# Dihydrocaffeic acid sulfate

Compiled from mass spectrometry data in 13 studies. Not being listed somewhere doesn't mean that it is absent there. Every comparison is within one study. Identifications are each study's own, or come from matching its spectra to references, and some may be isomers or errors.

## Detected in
blood plasma (Homo sapiens) [7 studies]
blood plasma (Mus musculus) [2 studies]
urine (Homo sapiens) [1 study]
blood plasma (Mus musculus with Plasmodium chabaudi) [1 study]
blood serum (Mus musculus) [1 study]
cecal contents (Mus musculus) [1 study]
distal small intestine contents (Mus musculus) [1 study]
feces (microbial community with Homo sapiens) [1 study]

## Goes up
db/db diabetic vs db/m control, both at night (ZT17) — EDTA blood plasma of 10-month-old male db/db mice vs EDTA blood plasma of 10-month-old male db/m mice — 14x (n=3)
night (ZT17) vs day (ZT5) in db/db mice — EDTA blood plasma of 10-month-old male db/db mice — 17x (n=3)
restraint stress (collected immediately) vs naive — caecal contents of adult male colonized germ-free C57BL/6J mice — 27x (n=7)
amoxicillin vs vehicle — luminal contents of the cecum of C57BL/6 mice — 64x (n=6)
amoxicillin vs vehicle — luminal contents of the colon of C57BL/6 mice — 27x (n=5)
amoxicillin vs vehicle — luminal contents of the distal small intestine of C57BL/6 mice — 9x (n=6)
amoxicillin vs vehicle — luminal contents of the mid small intestine of C57BL/6 mice — 14x (n=6)
amoxicillin vs vehicle — luminal contents of the stomach of C57BL/6 mice — 20x (n=6)

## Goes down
saline placebo infusion 4 h vs before infusion — blood plasma of healthy adults with overweight or obesity — 4.8x (n=10)